## DST Dystonin, Homo sapiens (entries 1 to 285 of 857)

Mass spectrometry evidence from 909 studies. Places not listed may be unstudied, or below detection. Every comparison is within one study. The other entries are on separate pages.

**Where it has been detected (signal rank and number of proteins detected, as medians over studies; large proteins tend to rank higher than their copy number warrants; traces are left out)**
LM2 cells	no. 10 of 7400 (1 study)
NCI-H929 cells	no. 23 of 8500 (1 study)
fibroblasts (Homo sapiens with Murine respirovirus)	no. 24 of 7300 (1 study)
iPSC-derived neural cells	no. 34 of 8300 (1 study)
HFFF-TERT fibroblasts (Homo sapiens with Vaccinia virus)	no. 36 of 6900 (2 studies, 27 to 44)
1BR3-hTERT cells	no. 37 of 7400 (1 study)
HFFF-TERT fibroblasts	no. 37 of 6900 (2 studies, 29 to 45)
giant cell tumor of bone cells	no. 40 of 7000 (1 study)
HFFF-TERT fibroblasts (Homo sapiens with human cytomegalovirus)	no. 37 of 5800 (1 study)
fibroblasts (Homo sapiens with Human betaherpesvirus 5)	no. 41 of 6900 (1 study)
MDA-MB-231-LM2 cells	no. 38 of 5600 (1 study)
urothelial cells	no. 47 of 7500 (1 study)
osteoblasts	no. 50 of 7100 (1 study)
urothelial cells (Homo sapiens with BK polyomavirus)	no. 52 of 7500 (1 study)
osteosarcoma cells	no. 52 of 7100 (1 study)
SNU-423 cells	no. 52 of 6600 (1 study)
mesangial cells	no. 57 of 6800 (1 study)
iPSC-derived neuronal cells	no. 62 of 7600 (1 study)
JJN-3 cells	no. 67 of 8400 (1 study)
cultured breast cell line	no. 73 of 6900 (1 study)
TIG-3 cells	no. 73 of 6700 (1 study)
HFFF2 cells	no. 77 of 6700 (1 study)
HCCLM3 cells	no. 75 of 5800 (1 study)
D283 Med cells	no. 96 of 9600 (1 study)
Panc 10.05 cells	no. 83 of 5500 (1 study)
HFFF-TERT fibroblasts (Homo sapiens with Human betaherpesvirus 5)	no. 95 of 7000 (2 studies, 36 to 150)
kidney tubular epithelial cells	no. 120 of 9200 (1 study)
NCI-H1568 cells	no. 110 of 7200 (1 study)
MEL202 R625G-DEG cells	no. 120 of 7900 (1 study)
embryoid bodies	no. 130 of 7200 (1 study)
synovial membrane	no. 140 of 7000 (1 study)
Hep3B2.1-7 cells	no. 140 of 6600 (1 study)
RC-K8 cells	no. 160 of 7800 (1 study)
OVCAR-8 cells	no. 160 of 6000 (3 studies, 30 to 1200)
RERF-LC-KJ cells	no. 110 of 3300 (1 study)
Hs 578T cells	no. 150 of 5600 (2 studies, 75 to 230)
iPSC-derived astrocytes (Homo sapiens with JC polyomavirus)	no. 180 of 7600 (1 study)
HFFF2 cells (Homo sapiens with Human betaherpesvirus 5)	no. 190 of 6800 (1 study)
SW1990 cells	no. 200 of 7000 (1 study)
A-498 cells	no. 220 of 7400 (1 study)
GSC456 glioblastoma stem cells	no. 220 of 7000 (1 study)
lymph node	no. 130 of 2000 (1 study)
1321N1 cells	no. 320 of 11000 (1 study)
pericytes (Homo sapiens with Human immunodeficiency virus 1 with Severe acute respiratory syndrome coronavirus 2)	no. 250 of 6500 (1 study)
epidermis	no. 130 of 1600 (2 studies, 62 to 200)
pancreatic stellate cells	no. 210 of 4200 (1 study)
ovarian clear cell carcinoma cells	no. 260 of 6100 (1 study)
pericytes (Homo sapiens with Severe acute respiratory syndrome coronavirus 2)	no. 260 of 6500 (1 study)
valve interstitial cells	no. 300 of 7600 (1 study)
luminal progenitor cells	no. 270 of 5800 (1 study)
hTERT RPE-1 cells	no. 300 of 7100 (3 studies, 17 to 1400)
SNU-C5 cells (Homo sapiens with Escherichia coli)	no. 340 of 9100 (1 study)
pericytes	no. 290 of 6500 (1 study)
SNU-C5 cells	no. 340 of 8000 (1 study)
fibroblasts (Homo sapiens with human cytomegalovirus)	no. 320 of 6600 (1 study)
N/TERT-1 keratinocytes	no. 330 of 6900 (1 study)
skin dermal-epidermal junction	no. 130 of 920 (1 study)
HBEC3-KT cells	no. 290 of 4600 (1 study)
bone marrow stromal stem cells	no. 270 of 3700 (1 study)
bone marrow mesenchymal stem cells	no. 360 of 5500 (2 studies, 35 to 680)
bronchial epithelial cells	no. 290 of 3700 (3 studies, 230 to 1500)
PEO1 cells	no. 380 of 6300 (1 study)
SK-MEL-28 cells	no. 530 of 11000 (1 study)
A549-ACE2 cells	no. 410 of 6000 (2 studies, 320 to 490)
SK-BR-3 cells	no. 400 of 5600 (1 study)
SU.86.86 cells	no. 480 of 7900 (1 study)
Tig120 fibroblasts	no. 320 of 3500 (1 study)
OV81.2 cells	no. 470 of 7200 (1 study)
A549-ACE2 cells (Homo sapiens with Severe acute respiratory syndrome coronavirus 2)	no. 430 of 6000 (2 studies, 360 to 500)
K029A cells	no. 460 of 6600 (1 study)
U-87 MG cells	no. 500 of 7400 (3 studies, 460 to 3500)
A549-ACE2 cells (Homo sapiens with Severe acute respiratory syndrome-related coronavirus)	no. 460 of 5700 (1 study)
bronchial epithelial cells (Homo sapiens with Severe acute respiratory syndrome-related coronavirus)	no. 450 of 5400 (1 study)
Flp-In 293 cells	no. 560 of 7700 (1 study)
A1847 cells	no. 430 of 4400 (1 study)
astrocytes (Homo sapiens with Human immunodeficiency virus 1 with Severe acute respiratory syndrome coronavirus 2)	no. 490 of 5600 (1 study)
MRC-5 cells	no. 390 of 3500 (1 study)
cortical organoids	no. 460 of 4900 (3 studies, 17 to 1400)
pleura	no. 500 of 5500 (1 study)
bladder cancer cell lines	no. 470 of 4900 (1 study)
MDA-MB-468 cells	no. 610 of 8200 (2 studies, 220 to 1000)
interventricular septum	no. 500 of 5400 (1 study)
BT-549 cells	no. 530 of 5900 (4 studies, 91 to 1700)
MD55A3 cells	no. 610 of 7700 (1 study)
astrocytes (Homo sapiens with Severe acute respiratory syndrome coronavirus 2)	no. 520 of 5600 (1 study)
iPSC-derived astrocytes	no. 580 of 6800 (4 studies, 250 to 970)
HPDE cells	no. 360 of 2500 (1 study)
OV231 cells	no. 600 of 7200 (1 study)
SUM159PT cells	no. 570 of 6000 (4 studies, 67 to 2200)
mammary epithelial and breast cancer cell lines	no. 480 of 4300 (1 study)
ERα-CALUX cells	no. 510 of 4700 (1 study)
HLE-B3 cells	no. 510 of 4600 (1 study)
HEK293 Flp-In cells	no. 700 of 8400 (1 study)
KBM-7 cells	no. 660 of 7500 (1 study)
bronchial epithelial cells (Homo sapiens with Severe acute respiratory syndrome coronavirus 2)	no. 560 of 5400 (1 study)
prefrontal cortex	no. 550 of 5000 (2 studies, 87 to 1000)
UM-UC-3 cells	no. 500 of 4100 (2 studies, 400 to 610)
U251 cells	no. 580 of 5400 (3 studies, 240 to 1100)
cholangiocytes	no. 720 of 7500 (1 study)
HFF-1 cells (Homo sapiens with Human betaherpesvirus 5)	no. 590 of 5100 (1 study)
mesenchymal stem cells	no. 660 of 6300 (3 studies, 25 to 1600)
HaCaT cells (Homo sapiens with Human alphaherpesvirus 1)	no. 640 of 5800 (1 study)
SK-N-BE(2) cells (Homo sapiens with Human alphaherpesvirus 3)	no. 630 of 5600 (1 study)
COR-L24 cells	no. 780 of 8500 (1 study)
cerebellar cortex	no. 330 of 1500 (1 study)
entorhinal cortex	no. 590 of 4800 (1 study)
dental pulp stem cells	no. 580 of 4400 (1 study)
BJ fibroblasts	no. 440 of 2500 (1 study)
perirhinal cortex	no. 630 of 4900 (1 study)
AsPC-1 cells	no. 660 of 5300 (2 studies, 180 to 1100)
skull bone marrow	no. 600 of 4300 (1 study)
T47D cells	no. 680 of 5600 (3 studies, 430 to 1200)
A549-hACE2 cells (Homo sapiens with Severe acute respiratory syndrome coronavirus 2)	no. 760 of 6700 (1 study)
CA1 region of hippocampus	no. 680 of 5300 (1 study)
substantia nigra	no. 640 of 4800 (3 studies, 280 to 1400)
bone marrow plasma cells	no. 720 of 5900 (1 study)
induced neurons	no. 770 of 6700 (4 studies, 430 to 1100)
A549-hACE2 cells	no. 770 of 6700 (1 study)
vertebra bone marrow	no. 700 of 5400 (1 study)
SD-1 cells	no. 720 of 5700 (1 study)
meibomian gland carcinoma cells	no. 590 of 3800 (1 study)
KMS-34 cells	no. 660 of 4700 (1 study)
dorsolateral prefrontal cortex	no. 520 of 2800 (1 study)
KGN cells	no. 620 of 4100 (3 studies, 620 to 1900)
hippocampus	no. 630 of 4100 (4 studies, 320 to 1200)
SKOV3-IP1 cells	no. 790 of 6300 (1 study)
foreskin fibroblasts	no. 560 of 3000 (3 studies, 37 to 2000)
glioma stem cells	no. 860 of 7000 (3 studies, 390 to 1300)
NB1 cells	no. 940 of 8300 (2 studies, 27 to 1900)
cerebral cortex	no. 770 of 5500 (5 studies, 400 to 1600)
MCF7 and T47D cells	no. 900 of 7400 (1 study)
LX-2 cells	no. 900 of 7300 (2 studies, 550 to 1300)
embryonic stem cells	no. 940 of 8000 (4 studies, 120 to 1500)
mature monocyte-derived dendritic cells (Homo sapiens with human herpesvirus 1)	no. 660 of 3800 (1 study)
trophoblast stem cells	no. 710 of 4400 (1 study)
IMR-32 cells	no. 610 of 3200 (1 study)
mature monocyte-derived dendritic cells (Homo sapiens with human herpesvirus 2)	no. 680 of 3800 (1 study)
monocyte-derived mature dendritic cells (Homo sapiens with Human alphaherpesvirus 1)	no. 690 of 3900 (1 study)
MDA-MB-231 cells	no. 770 of 4700 (33 studies, middle half 310 to 1500)
N/TERT keratinocytes	no. 770 of 4700 (1 study)
synovial fibroblasts	no. 870 of 6000 (1 study)
limbal epithelial stem cells	no. 730 of 4100 (1 study)
hCMEC/D3 cells	no. 870 of 5500 (2 studies, 800 to 940)
low-grade serous ovarian cancer cells	no. 680 of 3400 (1 study)
glioblastoma tumor	no. 680 of 3100 (1 study)
cultured cancer cells	no. 1100 of 8300 (1 study)
midbrain organoids	no. 810 of 4400 (2 studies, 120 to 1500)
RCC4 cells	no. 970 of 6300 (1 study)
myoblasts (Homo sapiens with Zika virus)	no. 700 of 3300 (1 study)
mature monocyte-derived dendritic cells	no. 760 of 3800 (1 study)
hepatic stellate cells	no. 990 of 6400 (1 study)
testis	no. 940 of 5700 (1 study)
LS1034 cells	no. 1100 of 7900 (1 study)
WM239A cells	no. 1100 of 7200 (1 study)
ARPE-19 cells	no. 1000 of 6600 (2 studies, 46 to 2000)
KCNR cells	no. 1200 of 8700 (1 study)
alveoli	no. 480 of 1400 (1 study)
HFE145 cells	no. 630 of 2400 (1 study)
KM12L4a cells	no. 970 of 5600 (1 study)
HT-1080 cells	no. 1000 of 6200 (4 studies, 360 to 2500)
glioblastoma cells	no. 920 of 5000 (6 studies, 160 to 2500)
naive pluripotent stem cells	no. 860 of 4300 (1 study)
dermal lymphatic endothelial cells	no. 900 of 4600 (1 study)
Huh7 cells (Homo sapiens with MERS coronavirus)	no. 1100 of 6900 (1 study)
skeletal muscle myotubes	no. 790 of 3400 (2 studies, 130 to 1500)
H4 cells	no. 980 of 5100 (1 study)
THP-1 macrophages (Homo sapiens with Vaccinia virus)	no. 1200 of 7200 (1 study)
GAMG cells	no. 1200 of 7000 (2 studies, 820 to 1500)
high-grade glioma	no. 940 of 4600 (1 study)
craniopharyngioma	no. 840 of 3600 (1 study)
white matter	no. 720 of 2600 (5 studies, 69 to 1400)
endothelial cells	no. 930 of 4300 (1 study)
BT-20 cells	no. 1300 of 8100 (1 study)
T24 cells	no. 1200 of 7700 (2 studies, 310 to 2200)
head and neck squamous cell carcinoma tumor	no. 1400 of 9200 (1 study)
vertebra	no. 1100 of 5700 (1 study)
glioblastoma stem cells	no. 790 of 2900 (2 studies, 380 to 1200)
MAST109 cells	no. 1400 of 8700 (1 study)
MIA PaCa-2 cells	no. 1100 of 5600 (10 studies, middle half 230 to 1500)
U2OS cells	no. 1100 of 5400 (17 studies, middle half 450 to 1700)
honeycomb cyst airway	no. 870 of 3500 (1 study)
astrocytes	no. 1000 of 4800 (2 studies, 520 to 1500)
monocyte-derived mature dendritic cells	no. 920 of 3900 (1 study)
cancer-associated fibroblasts	no. 1200 of 6700 (2 studies, 100 to 2300)
iPSC-derived myoblasts	no. 1100 of 5700 (1 study)
occipital cortex	no. 920 of 3800 (1 study)
organotypic epidermis	no. 1200 of 6700 (1 study)
medulloblastoma	no. 1300 of 7700 (2 studies, 1100 to 1500)
Mast97 cells	no. 1400 of 8700 (1 study)
glomerulus	no. 790 of 2700 (2 studies, 580 to 990)
right atrium	no. 1100 of 5200 (2 studies, 540 to 1700)
Calu-3 cells (Homo sapiens with Severe acute respiratory syndrome coronavirus 2)	no. 1300 of 7400 (4 studies, 73 to 2200)
A549 cells (Homo sapiens with Human adenovirus C serotype 5)	no. 1200 of 5600 (1 study)
Ramos cells	no. 1300 of 6600 (3 studies, 1100 to 1500)
AC16 cells (Homo sapiens with Severe acute respiratory syndrome coronavirus 2)	no. 1000 of 4400 (1 study)
OECM-1 cells	no. 1300 of 6700 (1 study)
pancreatic tumor	no. 1400 of 8200 (2 studies, 760 to 2100)
differentiated neural progenitor cells	no. 1200 of 5900 (1 study)
iPSC-derived microglia	no. 1000 of 4300 (2 studies, 540 to 1500)
epidermal keratinocytes	no. 800 of 2500 (2 studies, 730 to 860)
liver sinusoidal endothelial cells	no. 1300 of 6800 (1 study)
OPM-2 cells	no. 1500 of 8100 (1 study)
pelvis	no. 1200 of 5400 (1 study)
CD8+ T cell clones	no. 870 of 2800 (1 study)
Caco-2 cells	no. 1300 of 6000 (4 studies, 840 to 2500)
NCI-H292 cells	no. 1300 of 6000 (1 study)
low-grade serous ovarian carcinoma cell lines	no. 1200 of 5500 (1 study)
pancreatic duct-like organoids	no. 1200 of 5200 (2 studies, 1100 to 1300)
skull	no. 1200 of 5100 (1 study)
intestinal epithelial cell monolayers	no. 1300 of 5500 (1 study)
NCI-H2030 cells	no. 1400 of 6200 (1 study)
LN-229 cells	no. 560 of 1100 (1 study)
pancreatic neuroendocrine neoplasm	no. 1400 of 7000 (1 study)
epithelium overlying fibroblastic foci	no. 870 of 2500 (1 study)
medulloblastoma tumor	no. 1600 of 8300 (1 study)
metastatic pancreatic ductal adenocarcinoma tumor	no. 1500 of 7000 (1 study)
articular chondrocytes	no. 1500 of 7200 (1 study)
skin tumor	no. 1400 of 6500 (1 study)
lung	no. 1000 of 3400 (5 studies, 640 to 1500)
cancer cell lines	no. 1500 of 6900 (2 studies, 130 to 2800)
tumor pericytes	no. 1300 of 5600 (1 study)
iPSC-derived neurons	no. 1500 of 6900 (5 studies, 260 to 2100)
HPNE cells	no. 1300 of 4900 (1 study)
HSMM-C3 cells	no. 1200 of 4100 (1 study)
SEM cells	no. 1600 of 8100 (1 study)
skin	no. 1100 of 3600 (8 studies, middle half 520 to 1600)
K562 cells	no. 1500 of 7300 (7 studies, 560 to 4500)
iPSC-derived cortical neurons	no. 1300 of 5500 (2 studies, 88 to 2600)
JSQ-3 cells	no. 1000 of 3300 (1 study)
liver spheroids	no. 1400 of 5900 (1 study)
placenta barrier model	no. 1500 of 7000 (1 study)
MCF10A cells	no. 1400 of 6000 (8 studies, middle half 890 to 1800)
lung microvascular endothelial cells	no. 1300 of 4600 (1 study)
heart left ventricle	no. 1000 of 3100 (5 studies, 100 to 2200)
HCA2 fibroblasts	no. 820 of 2000 (1 study)
anterior lens capsule	no. 1400 of 5500 (1 study)
retinal pigment epithelium	no. 1600 of 7100 (1 study)
fibroblasts	no. 1400 of 5700 (6 studies, 17 to 2600)
ReN-derived astrocytes	no. 900 of 2300 (1 study)
tonsil	no. 880 of 2200 (1 study)
DKFZ-BT40 cells	no. 1400 of 5600 (1 study)
HPAF-II cells	no. 1300 of 4900 (1 study)
pancreas	no. 1400 of 5400 (2 studies, 730 to 2000)
pancreatic cancer cells	no. 1600 of 7000 (2 studies, 950 to 2200)
OKF6/TERT1 cells	no. 1200 of 4100 (1 study)
A549 cells (Homo sapiens with Influenza A virus)	no. 1800 of 8600 (3 studies, 340 to 4100)
Huh7 cells (Homo sapiens with SARS coronavirus)	no. 1500 of 6500 (1 study)
myoblasts	no. 1000 of 2700 (2 studies, 750 to 1200)
cardiac organoids	no. 1400 of 5200 (2 studies, 330 to 2500)
femoral artery	no. 1200 of 3600 (1 study)
LS180 cells	no. 2000 of 11000 (1 study)
fibroblastic foci	no. 1000 of 2700 (1 study)
gastric cancer cell lines	no. 1700 of 7500 (1 study)
MFM223 and MDA-MB-231 cells	no. 1600 of 6900 (1 study)
monocyte-derived mature dendritic cells (Homo sapiens with Human alphaherpesvirus 2)	no. 1200 of 3900 (1 study)
adipose-derived stem cells	no. 1100 of 3100 (1 study)
skeletal muscle	no. 1200 of 3700 (4 studies, 230 to 2000)
SH-SY5Y cells	no. 1700 of 7500 (13 studies, middle half 1000 to 2800)
gingival fibroblasts (Homo sapiens with Human alphaherpesvirus 1)	no. 1400 of 5200 (1 study)
meninges	no. 990 of 2400 (1 study)
HaCaT cells	no. 1700 of 7100 (4 studies, 630 to 3500)
Huh7 cells (Homo sapiens with Severe acute respiratory syndrome coronavirus 2)	no. 1800 of 7600 (1 study)
SCaBER cells	no. 1500 of 5400 (1 study)
cerebellum	no. 1200 of 3700 (5 studies, 220 to 2300)
DKFZ-BT66 cells	no. 1600 of 5700 (1 study)
melanoma	no. 1800 of 7400 (2 studies, 950 to 2600)
A549 cells (Homo sapiens with Influenza B virus)	no. 1500 of 5300 (1 study)
Panc-1 cells	no. 1600 of 6200 (6 studies, 280 to 3400)
neuroblastoma cells	no. 1100 of 2700 (2 studies, 380 to 1800)
left atrium	no. 1500 of 5300 (1 study)
iPSC-derived cardioids	no. 1400 of 4600 (1 study)
aortic smooth muscle cells	no. 1500 of 5300 (1 study)
trophectoderm stem cells	no. 1200 of 3000 (1 study)
293T cells	no. 1800 of 7600 (1 study)
endothelial colony forming cells	no. 1900 of 8300 (1 study)
OVCAR-3 cells	no. 2000 of 8700 (2 studies, 540 to 3400)
RD cells	no. 1900 of 7700 (2 studies, 1600 to 2100)
293T cells (Homo sapiens with Severe acute respiratory syndrome coronavirus 2)	no. 1900 of 7600 (1 study)
esophagus	no. 1500 of 4600 (4 studies, 420 to 3400)
H1792 cells	no. 1200 of 2900 (1 study)
Calu-3 cells	no. 1800 of 7400 (2 studies, 1500 to 2200)
EA.hy926 cells	no. 1900 of 7900 (2 studies, 1800 to 2000)
epidermis of skin equivalent	no. 1300 of 3700 (1 study)
SK-OV-3 cells	no. 1400 of 4400 (4 studies, 1000 to 2500)
subcutaneous adipose tissue	no. 1000 of 2200 (1 study)